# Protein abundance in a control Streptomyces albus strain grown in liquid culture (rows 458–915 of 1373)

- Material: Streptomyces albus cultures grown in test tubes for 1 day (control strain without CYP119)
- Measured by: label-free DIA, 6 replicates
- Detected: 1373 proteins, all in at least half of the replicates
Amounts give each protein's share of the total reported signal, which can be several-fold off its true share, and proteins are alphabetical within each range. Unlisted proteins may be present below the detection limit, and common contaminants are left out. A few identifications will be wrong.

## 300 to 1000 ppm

| symbol | protein name |
| --- | --- |
| aroA | 3-phosphoshikimate 1-carboxyvinyltransferase |
| C0Q91_03375 | Polyketide cyclase |
| C0Q91_20895 | ATP-grasp domain-containing protein |
| clpX | ATP-dependent Clp protease ATP-binding subunit ClpX |
| cobT | Nicotinate-nucleotide--dimethylbenzimidazole phosphoribosyltransferase |
| dapB | 4-hydroxy-tetrahydrodipicolinate reductase |
| dapD | 2,3,4,5-tetrahydropyridine-2,6-dicarboxylate N-succinyltransferase |
| dnaJ | Chaperone protein DnaJ |
| efp | Elongation factor P |
| ftsY | Signal recognition particle receptor FtsY |
| gatC | Aspartyl/glutamyl-tRNA(Asn/Gln) amidotransferase subunit C |
| glmM | Phosphoglucosamine mutase |
| gmd | GDP-mannose 4,6-dehydratase |
| greA | Transcription elongation factor GreA |
| hemA | Glutamyl-tRNA reductase |
| hemE | Uroporphyrinogen decarboxylase |
| hisG | ATP phosphoribosyltransferase |
| ileS | Isoleucine--tRNA ligase |
| kynA | Tryptophan 2,3-dioxygenase |
| lepA | Elongation factor 4 |
| lexA | LexA repressor |
| lipA | Lipoyl synthase |
| mca | Mycothiol S-conjugate amidase |
| murA | UDP-N-acetylglucosamine 1-carboxyvinyltransferase |
| nadA | Quinolinate synthase A |
| nadE | Glutamine-dependent NAD(+) synthetase |
| nuoI | NADH-quinone oxidoreductase subunit I |
| proC | Pyrroline-5-carboxylate reductase |
| purF | Amidophosphoribosyltransferase |
| purM | Phosphoribosylformylglycinamidine cyclo-ligase |
| rbfA | Ribosome-binding factor A |
| recA | Protein RecA |
| rimO | Ribosomal protein S12 methylthiotransferase RimO |
| rpmB | 50S ribosomal protein L28 |
| rsmG | Ribosomal RNA small subunit methyltransferase G |
| serS | Serine--tRNA ligase |
| sigA | RNA polymerase sigma factor SigA |
| SSHG_00083 | Aminotransferase |
| SSHG_00084 | Cytochrome P450 |
| SSHG_00085 |  |
| SSHG_00096 | Polyketide synthase |
| SSHG_00097 | Polyketide synthase |
| SSHG_00285 | Succinate dehydrogenase/fumarate reductase iron-sulfur subunit |
| SSHG_00353 | Ligase |
| SSHG_00367 | SAM-dependent methyltransferase |
| SSHG_00439 | Methyltransferase type 12 |
| SSHG_00454 | 3-ketoacyl-(ACP) reductase |
| SSHG_00455 | 3-oxoacyl-ACP reductase |
| SSHG_00500 | Phosphoenolpyruvate-protein phosphotransferase |
| SSHG_00537 | Acyl-CoA dehydrogenase |
| SSHG_00550 | Uncharacterized protein |
| SSHG_00623 | Probable transcriptional regulatory protein SSHG_00623 |
| SSHG_00706 | 3-hydroxybutyryl-CoA dehydrogenase |
| SSHG_00728 | Glutamine synthetase |
| SSHG_00744 | Cytochrome P450 |
| SSHG_00758 | Peptidyl-prolyl cis-trans isomerase |
| SSHG_00770 | tRNA (adenine(58)-N(1))-methyltransferase TrmI |
| SSHG_00773 | Two-component system response regulator |
| SSHG_00774 | Lipoprotein oligopeptide binding protein |
| SSHG_00796 | Uncharacterized protein |
| SSHG_00981 | Aspartate aminotransferase |
| SSHG_00985 | Ectoine hydroxylase |
| SSHG_01000 | Cysteine desulfurase |
| SSHG_01031 | Mycothiol-dependent maleylpyruvate isomerase |
| SSHG_01106 | 2-dehydropantoate 2-reductase |
| SSHG_01152 | Regulatory protein |
| SSHG_01186 | Cyclase/dehydrase |
| SSHG_01207 | Ubiquinol-cytochrome c reductase cytochrome b subunit |
| SSHG_01214 | Cytochrome c oxidase subunit 1 |
| SSHG_01275 | 6-oxohexanoate dehydrogenase |
| SSHG_01321 | Heme oxygenase |
| SSHG_01385 | Antibiotic biosynthesis monooxygenase |
| SSHG_01424 | Beta-lactamase |
| SSHG_01494 | Uncharacterized protein |
| SSHG_01580 | Uncharacterized protein |
| SSHG_01607 | Uncharacterized protein |
| SSHG_01664 | Oxidoreducatse |
| SSHG_01714 | Agmatinase |
| SSHG_01757 | AraC-family transcriptional regulator |
| SSHG_01808 | Methyltransferase type 11 |
| SSHG_01822 | ATP-binding protein |
| SSHG_01959 | Sugar ABC transporter ATP-binding protein |
| SSHG_02031 | Ornithine aminotransferase |
| SSHG_02108 | Oxidoreductase |
| SSHG_02208 | Uncharacterized protein |
| SSHG_02232 | Uncharacterized protein |
| SSHG_02233 | UPF0336 protein SSHG_02233 |
| SSHG_02340 | WXG100 family type VII secretion target |
| SSHG_02381 | Dehydrogenase |
| SSHG_02397 | Uroporphyrin-III C-methyltransferase/uroporphyrinogen-III synthase |
| SSHG_02601 | UPF0678 fatty acid-binding protein-like protein SSHG_02601 |
| SSHG_02739 | Uncharacterized protein |
| SSHG_02758 | YbjN domain-containing protein |
| SSHG_02781 | Periplasmic binding protein |
| SSHG_02907 | PknB-group protein kinase |
| SSHG_02944 |  |
| SSHG_02949 | Thioredoxin/thioredoxin reductase hybrid protein |
| SSHG_03012 | ABC transporter ATP-binding protein |
| SSHG_03016 | Luciferase |
| SSHG_03026 | Integral membrane protein |
| SSHG_03028 | Secreted protein |
| SSHG_03102 | Uncharacterized protein |
| SSHG_03297 | Peptidyl-prolyl cis-trans isomerase |
| SSHG_03320 | SAM-dependent methyltransferase |
| SSHG_03363 | Lipoprotein |
| SSHG_03364 | Transcriptional factor regulator |
| SSHG_03402 | Amino acid adenylation protein |
| SSHG_03529 | Cold shock protein |
| SSHG_03577 | Uncharacterized protein |
| SSHG_03630 | Cytochrome P450-family protein |
| SSHG_03658 | Iron repressor |
| SSHG_03674 | Calcium binding protein |
| SSHG_03699 | 7,8-didemethyl-8-hydroxy-5-deazariboflavin synthase |
| SSHG_03779 | Phenylacetic acid degradation protein PaaI |
| SSHG_03803 | Penicillin acylase |
| SSHG_03850 | Secreted protein |
| SSHG_03951 | Uncharacterized protein |
| SSHG_04050 | UDP-glucose 4-epimerase |
| SSHG_04145 | Cysteine synthase |
| SSHG_04240 | Uncharacterized protein |
| SSHG_04280 | Uncharacterized protein |
| SSHG_04287 | ATP-dependent RNA helicase |
| SSHG_04288 | Uncharacterized protein |
| SSHG_04307 | Peptidase |
| SSHG_04322 | NAD-dependent epimerase/dehydratase |
| SSHG_04362 | Anti-sigma factor |
| SSHG_04370 | Nucleotide-binding protein |
| SSHG_04386 | Malate oxidoreductase |
| SSHG_04416 | Two component sensor kinase |
| SSHG_04443 | Homoserine dehydrogenase |
| SSHG_04487 | M protein |
| SSHG_04502 | Uncharacterized protein |
| SSHG_04513 | Thioredoxin |
| SSHG_04527 | Threonine synthase |
| SSHG_04579 | Oligopeptide/dipeptide ABC transporter |
| SSHG_04619 | Proline dehydrogenase |
| SSHG_04624 | Branched-chain amino acid aminotransferase |
| SSHG_04659 | Uncharacterized protein |
| SSHG_04738 | Adenosine deaminase |
| SSHG_04808 | Two-component system response regulator |
| SSHG_04887 | DNA topoisomerase (ATP-hydrolyzing) |
| SSHG_04919 | Two-component system response regulator |
| SSHG_05188 | Alpha-amylase |
| SSHG_05213 | Ferredoxin-nitrite reductase |
| SSHG_05234 | Transmembrane transporter |
| SSHG_05281 | Acyl-CoA synthetase |
| SSHG_05508 | ATP/GTP-binding protein |
| SSHG_05520 | Oxidoreductase |
| SSHG_05626 | Fatty acid oxidative multifunctional enzyme |
| SSHG_05648 | Glycerol 1-phosphate dehydrogenase |
| SSHG_05731 | Uncharacterized protein |
| SSHG_05824 | Glycerophosphoryl diester phosphodiesterase |
| SSHG_05887 | 1-phosphofructokinase |
| tmk | Thymidylate kinase |
| topA | DNA topoisomerase 1 |
| trpS | Tryptophan--tRNA ligase |
| uvrA | UvrABC system protein A |
| xylB | Xylulose kinase |

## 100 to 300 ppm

| gene | protein name |
| --- | --- |
| argH | Argininosuccinate lyase |
| atpC | ATP synthase epsilon chain |
| C0Q92_30340 | Glycosyltransferase |
| cobT | Nicotinate-nucleotide--dimethylbenzimidazole phosphoribosyltransferase |
| ddl | D-alanine--D-alanine ligase |
| def | Peptide deformylase |
| disA | DNA integrity scanning protein DisA |
| era |  |
| folE | GTP cyclohydrolase 1 |
| gmk | Guanylate kinase |
| hemC | Porphobilinogen deaminase |
| hemH | Ferrochelatase |
| hisD | Histidinol dehydrogenase |
| hisE | Phosphoribosyl-ATP pyrophosphatase |
| hisF | Imidazole glycerol phosphate synthase subunit HisF |
| hisH | Imidazole glycerol phosphate synthase subunit HisH |
| hmgA | Homogentisate 1,2-dioxygenase |
| hutH | Histidine ammonia-lyase |
| idi | Isopentenyl-diphosphate Delta-isomerase |
| ilvD | Dihydroxy-acid dehydratase |
| ispD | 2-C-methyl-D-erythritol 4-phosphate cytidylyltransferase |
| ispH | 4-hydroxy-3-methylbut-2-enyl diphosphate reductase |
| kynU | Kynureninase |
| leuB | 3-isopropylmalate dehydrogenase |
| leuC | 3-isopropylmalate dehydratase large subunit |
| leuD | 3-isopropylmalate dehydratase small subunit |
| ligA | DNA ligase |
| lipB | Octanoyltransferase |
| map | Methionine aminopeptidase |
| menG | Demethylmenaquinone methyltransferase |
| miaA | tRNA dimethylallyltransferase |
| mqnA | Chorismate dehydratase |
| mqnD | 1,4-dihydroxy-6-naphtoate synthase |
| mshD | Mycothiol acetyltransferase |
| msrA | Peptide methionine sulfoxide reductase MsrA |
| murC | UDP-N-acetylmuramate--L-alanine ligase |
| murD | UDP-N-acetylmuramoylalanine--D-glutamate ligase |
| nuoH | NADH-quinone oxidoreductase subunit H |
| nusB | Transcription antitermination protein NusB |
| obg |  |
| orn | Oligoribonuclease |
| purE | N5-carboxyaminoimidazole ribonucleotide mutase |
| purK | N5-carboxyaminoimidazole ribonucleotide synthase |
| pyrB | Aspartate carbamoyltransferase |
| pyrC | Dihydroorotase |
| pyrE | Orotate phosphoribosyltransferase |
| pyrR | Bifunctional protein PyrR |
| rbpA | RNA polymerase-binding protein RbpA |
| rex | Redox-sensing transcriptional repressor Rex |
| rimP | Ribosome maturation factor RimP |
| rnc | Ribonuclease 3 |
| rph | Ribonuclease PH |
| rpmD | 50S ribosomal protein L30 |
| rpmI | 50S ribosomal protein L35 |
| rpsT | 30S ribosomal protein S20 |
| rsfS | Ribosomal silencing factor RsfS |
| secY | Protein translocase subunit SecY |
| sepF | Cell division protein SepF |
| SSHG_00062 | Phenylacetate-CoA oxygenase |
| SSHG_00069 | Lipase/esterase |
| SSHG_00086 |  |
| SSHG_00091 | Polyketide synthase |
| SSHG_00099 | Polyketide synthase |
| SSHG_00328 | Two-component system response regulator |
| SSHG_00329 | Two-component sensor protein |
| SSHG_00331 | Precorrin 6A synthase |
| SSHG_00402 | GntR-family transcriptional regulator |
| SSHG_00502 | Acetyl-CoA synthetase |
| SSHG_00533 | Uncharacterized protein |
| SSHG_00558 | Amino oxidase |
| SSHG_00559 | Hydrolase |
| SSHG_00561 | Inositol-5-monophosphate dehydrogenase |
| SSHG_00612 | Peptidyl-prolyl cis-trans isomerase |
| SSHG_00631 | HIT family protein |
| SSHG_00644 | Aminotransferase |
| SSHG_00657 | Lipoprotein |
| SSHG_00660 | Phosphatase |
| SSHG_00719 | Uncharacterized protein |
| SSHG_00721 | SseB protein N-terminal domain-containing protein |
| SSHG_00726 | Short chain dehydrogenase |
| SSHG_00727 | Phenylacetaldehyde dehydrogenase |
| SSHG_00759 | Peptidylprolyl isomerase |
| SSHG_00828 | Alcohol dehydrogenase |
| SSHG_00892 | Pseudouridine synthase |
| SSHG_00895 | Partitioning or sporulation protein |
| SSHG_00898 | ADP-ribose pyrophosphatase |
| SSHG_00907 | DNA repair protein RecN |
| SSHG_00911 | Hydrolase |
| SSHG_00913 | Tetratricopeptide TPR_4 |
| SSHG_00930 | ABC transporter ATP-binding protein |
| SSHG_00980 | Amidohydrolase |
| SSHG_00992 | Tellurium resistance protein TerZ |
| SSHG_01017 | Oxppcycle protein |
| SSHG_01018 | 6-phosphogluconolactonase |
| SSHG_01026 | Nucleotide-binding protein SSHG_01026 |
| SSHG_01048 | DNA-binding protein |
| SSHG_01082 | Cold shock protein |
| SSHG_01151 | Carbonic anhydrase |
| SSHG_01156 | Methyltransferase |
| SSHG_01164 | Transcriptional regulatory protein |
| SSHG_01179 | 1-acylglycerol-3-phosphate O-acyltransferase |
| SSHG_01228 | Integral membrane protein |
| SSHG_01229 | Mtc1 family protein |
| SSHG_01240 | Pyruvate dehydrogenase E1 component |
| SSHG_01249 | Regulatory protein |
| SSHG_01268 | Precorrin-3B C17-methyltransferase |
| SSHG_01269 | Precorrin-8X methylmutase |
| SSHG_01274 | Arginine/ornithine transport system ATPase |
| SSHG_01294 | Extracellular solute-binding protein |
| SSHG_01302 | Bifunctional glutamine synthetase adenylyltransferase/adenylyl-removing enzyme |
| SSHG_01342 | AMP-dependent synthetase and ligase |
| SSHG_01346 | NADPH-dependent FMN reductase |
| SSHG_01357 | NGG1-interacting factor 3 |
| SSHG_01372 | Integral membrane protein |
| SSHG_01374 | Methyltransferase |
| SSHG_01409 | Tellurium resistance protein |
| SSHG_01468 | Xylulose kinase |
| SSHG_01490 | Uncharacterized protein |
| SSHG_01521 | Isoprenyl transferase |
| SSHG_01533 | Phosphate starvation-induced protein |
| SSHG_01537 | 6-phospho-beta-glucosidase |
| SSHG_01542 | Adenine deaminase |
| SSHG_01563 | YceI family protein |
| SSHG_01574 | Phosphoglycerate mutase |
| SSHG_01588 | Phosphatidylglycerophosphate synthase |
| SSHG_01618 | Ribose-5-phosphate isomerase B |
| SSHG_01662 | Uncharacterized protein |
| SSHG_01713 | Acetolactate synthase |
| SSHG_01726 | Acyl-CoA dehydrogenase |
| SSHG_01730 | Hydroxymethylglutaryl-CoA lyase |
| SSHG_01751 | Siderophore biosynthetic enzyme |
| SSHG_01764 | Sugar binding secreted protein |
| SSHG_01767 | Beta-glucosidase |
| SSHG_01775 | Uncharacterized protein |
| SSHG_01776 | Mutase |
| SSHG_01809 | Magnesium or manganese-dependent protein phosphatase |
| SSHG_01812 | Integral membrane protein |
| SSHG_01818 | Alkyl hydroperoxide reductase |
| SSHG_01833 | Secreted protein |
| SSHG_01875 | Thioredoxin domain-containing protein |
| SSHG_01898 | Uncharacterized protein |
| SSHG_01903 | Lipoprotein |
| SSHG_01922 | Purine nucleoside phosphorylase |
| SSHG_01926 | Deoxyribose-phosphate aldolase |
| SSHG_01937 | Two-component system response regulator |
| SSHG_01970 | Peptidase |
| SSHG_01998 | Succinate dehydrogenase cytochrome b-556 subunit |
| SSHG_02001 | Succinate dehydrogenase iron-sulfur subunit |
| SSHG_02030 | Predicted protein |
| SSHG_02036 | Alkyl hydroperoxide reductase AhpD |
| SSHG_02053 | Uncharacterized protein |
| SSHG_02112 | Integral membrane protein |
| SSHG_02223 | Predicted protein |
| SSHG_02277 | Polyprenyl diphosphate synthase |
| SSHG_02289 | NADH dehydrogenase subunit L |
| SSHG_02308 | Integral membrane protein |
| SSHG_02364 | Decarboxylase |
| SSHG_02370 | Secreted protein |
| SSHG_02448 | Two-component system response regulator |
| SSHG_02505 | 2-amino-4-hydroxy-6-hydroxymethyldihydropteridine diphosphokinase |
| SSHG_02510 | Uncharacterized protein |
| SSHG_02520 | Aldehyde dehydrogenase |
| SSHG_02610 | Secreted protein |
| SSHG_02694 | Pit accessory protein |
| SSHG_02745 | Predicted protein |
| SSHG_02749 | Aminotransferase |
| SSHG_02822 | Iron-sulfur-binding reductase |
| SSHG_02833 | Predicted protein |
| SSHG_02848 | ABC transporter substrate-binding periplasmic transporter |
| SSHG_02870 | Hydrolase |
| SSHG_02871 | Uncharacterized protein |
| SSHG_02888 | Branched-chain alpha-keto acid dehydrogenase subunit E2 |
| SSHG_02902 | Forkhead-associated protein |
| SSHG_02903 | Secreted protein |
| SSHG_02904 | Magnesium or manganese-dependent protein phosphatase |
| SSHG_02924 | DNA-binding protein |
| SSHG_02943 | Membrane protein oxaA |
| SSHG_03019 | ABC transporter ATP-binding protein |
| SSHG_03040 | Serine protease |
| SSHG_03045 | Acyl-CoA synthetase |
| SSHG_03047 | Periplasmic sensor hybrid histidine kinase |
| SSHG_03066 | tRNA adenosine deaminase-associated protein |
| SSHG_03092 | Phosphoribosylamine--glycine ligase |
| SSHG_03115 | FG-GAP repeat domain-containing protein |
| SSHG_03124 | Oxidoreductase |
| SSHG_03128 | Sporulation associated protein |
| SSHG_03135 | MarR-family transcriptional regulator |
| SSHG_03158 | Predicted protein |
| SSHG_03196 |  |
| SSHG_03230 | Uncharacterized protein |
| SSHG_03372 | tRNA/rRNA methyltransferase |
| SSHG_03374 | Integral membrane protein |
| SSHG_03378 | ABC transporter ATP-binding protein |
| SSHG_03400 | Uncharacterized protein |
| SSHG_03406 | tRNA synthetase |
| SSHG_03440 | Two component system DNA binding response regulator |
| SSHG_03521 | Putave phosphosugar isomerase |
| SSHG_03568 | DNA-binding protein |
| SSHG_03578 | Uncharacterized protein |
| SSHG_03579 | ATP/GTP-binding protein |
| SSHG_03600 | Uncharacterized protein |
| SSHG_03631 | Cytochrome P450-family protein |
| SSHG_03663 | ABC transport system ATP-binding protein |
| SSHG_03723 | Cold-shock DNA-binding protein family |
| SSHG_03799 | Purine nucleoside phosphorylase |
| SSHG_03805 | UTP--glucose-1-phosphate uridylyltransferase |
| SSHG_03818 | Hydrolase |
| SSHG_03845 | Deoxyribonuclease |
| SSHG_03848 | ABC transporter ATP-binding subunit |
| SSHG_03877 | Uncharacterized protein |
| SSHG_03884 | Predicted protein |
| SSHG_03923 | Lipoprotein |
| SSHG_03935 | Oxidoreductase |
| SSHG_03937 | ABC transporter integral membrane protein |
| SSHG_03952 | Uncharacterized protein |
| SSHG_03966 | Anti-sigma factor antagonist |
| SSHG_03969 | Two-component system response regulator |
| SSHG_03991 | von Willebrand factor |
| SSHG_04003 | Uncharacterized protein |
| SSHG_04007 | Gamma-glutamyl ligase |
| SSHG_04021 | Mannose-6-phosphate isomerase |
| SSHG_04062 | PknB-group protein kinase |
| SSHG_04063 | PknB-group protein kinase |
| SSHG_04069 | Cell division ATP-binding protein |
| SSHG_04084 | DNA helicase |
| SSHG_04097 | Dehydrogenase |
| SSHG_04137 | Nicotinate phosphoribosyltransferase |
| SSHG_04142 | Uncharacterized protein |
| SSHG_04155 | Uncharacterized protein |
| SSHG_04174 | Uncharacterized protein |
| SSHG_04226 | BldKC, ABC transport system integral membrane protein |
| SSHG_04227 | Peptide transport system integral membrane protein |
| SSHG_04236 | Peptidase |
| SSHG_04250 | Ferredoxin |
| SSHG_04255 | Dipeptidase |
| SSHG_04272 | Uncharacterized protein |
| SSHG_04273 | Iron-sulfur cluster carrier protein |
| SSHG_04293 | Hydrolase |
| SSHG_04298 | NDP-hexose 4-ketoreductase |
| SSHG_04308 | Hydrolase |
| SSHG_04331 | Fructose-1,6-bisphosphatase |
| SSHG_04351 | Sugar ABC transporter solute-binding protein |
| SSHG_04361 | RNA polymerase sigma factor |
| SSHG_04382 | Methyltransferase |
| SSHG_04383 | Arginine/ornithine transport ATP-binding protein |
| SSHG_04384 | Permease |
| SSHG_04387 | Dehydrogenase |
| SSHG_04392 | Uncharacterized protein |
| SSHG_04399 | ATP/GTP-binding protein |
| SSHG_04402 | Two-component system response regulator |
| SSHG_04457 | ATP synthase I |
| SSHG_04488 | Methylmalonyl-CoA epimerase |
| SSHG_04490 | Transport system kinase |
| SSHG_04535 | Secreted serine protease |
| SSHG_04542 | Uncharacterized protein |
| SSHG_04551 | Uncharacterized protein |
| SSHG_04566 | Uncharacterized protein |
| SSHG_04578 | Oligopeptide/dipeptide ABC transporter |
| SSHG_04653 | Histidine kinase |
| SSHG_04656 | Uncharacterized protein |
| SSHG_04660 | 5-carboxymethyl-2-hydroxymuconate delta-isomerase |
| SSHG_04665 | Regulator |
| SSHG_04683 | DUF177 domain-containing protein |
| SSHG_04705 | UPF0109 protein SSHG_04705 |
| SSHG_04777 | Riboflavin biosynthesis protein |
| SSHG_04841 | Glutamate transporter permease |
| SSHG_04931 | Response regulator |
| SSHG_04934 | Potassium transporter |
| SSHG_04935 | Potassium transporter |
| SSHG_05114 |  |
| SSHG_05145 | ABC transporter solute-binding protein |
| SSHG_05148 | ROK-family transcriptional regulator |
| SSHG_05167 | Protoporphyrinogen oxidase |
| SSHG_05195 | Aminoglycoside phosphotransferase |
| SSHG_05201 | Glutathione peroxidase |
| SSHG_05313 | TetR-family transcriptional regulator |
| SSHG_05359 | IclR-family transcriptional regulator |
| SSHG_05369 | ABC transporter sugar-binding lipoprotein |
| SSHG_05420 | Exonuclease |
| SSHG_05466 | Citrate lyase subunit beta |
| SSHG_05483 | Aminopeptidase |
| SSHG_05578 | Uncharacterized protein |
| SSHG_05579 | von Willebrand factor |
| SSHG_05629 | D-amino acid oxidase |
| SSHG_05638 | Transcriptional accessory protein |
| SSHG_05642 | Enoyl coA hydratase |
| SSHG_05650 | Glycosyltransferase |
| SSHG_05652 | ABC transporter ATP-binding component |
| SSHG_05655 | Polyprenyl diphosphate synthase |
| SSHG_05662 | Conventional protein tyrosine phosphatase |
| SSHG_05738 | Acyl-CoA thioesterase |
| SSHG_05739 | ATP-dependent helicase |
| SSHG_05839 | Hydrogenase |
| SSHG_05884 | Phosphoenolpyruvate-protein phosphotransferase |
| SSHG_05885 | Phosphocarrier protein HPr |
| tatA | Sec-independent protein translocase protein TatA |
| thrB | Homoserine kinase |
| tilS | tRNA(Ile)-lysidine synthase |
| trpC | Indole-3-glycerol phosphate synthase |
| whiA | Putative sporulation transcription regulator WhiA |